Title: PBANKA_1033900 40S ribosomal protein S8e, putative, Plasmodium berghei

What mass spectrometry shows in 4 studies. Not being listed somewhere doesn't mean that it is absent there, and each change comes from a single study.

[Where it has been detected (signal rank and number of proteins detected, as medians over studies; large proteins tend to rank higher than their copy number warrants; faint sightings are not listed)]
* zygotes  no. 180 of 1200 (1 study)
* schizonts  no. 870 of 1800 (1 study)
* salivary gland (Anopheles gambiae with Plasmodium berghei)  no. 1500 of 3000 (1 study)

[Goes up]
* Plasmodium berghei infection vs uninfected, in salivary glands of adult female Anopheles gambiae mosquitoes: quantified only in P. berghei infected (n=3)

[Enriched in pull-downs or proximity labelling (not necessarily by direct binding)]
* mCherry-PP1c pull-down vs wild-type control pull-down, in anti-RFP pull-downs from Plasmodium berghei ANKA schizonts: 3.1-fold (n=5)